## Os01g0323000 (non-specific serine/threonine protein kinase) in Oryza sativa

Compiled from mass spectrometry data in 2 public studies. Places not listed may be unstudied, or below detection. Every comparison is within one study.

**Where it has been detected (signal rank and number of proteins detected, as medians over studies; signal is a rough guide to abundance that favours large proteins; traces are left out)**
- seed  rank 2000 of 6000 (1 study)
- shoot  rank 2600 of 4300 (1 study)
- shoot (Oryza sativa with Rhizoctonia solani)  rank 2700 of 4300 (1 study)

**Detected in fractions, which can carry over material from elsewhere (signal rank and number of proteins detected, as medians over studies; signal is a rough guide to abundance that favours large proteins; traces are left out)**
- shoot, extracellular vesicles  rank 850 of 3900 (1 study)
- shoot, extracellular vesicles (Oryza sativa with Rhizoctonia solani)  rank 940 of 3300 (1 study)

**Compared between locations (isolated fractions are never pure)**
- seed vs leaf, in Oryza sativa: 1.7x higher (n=3)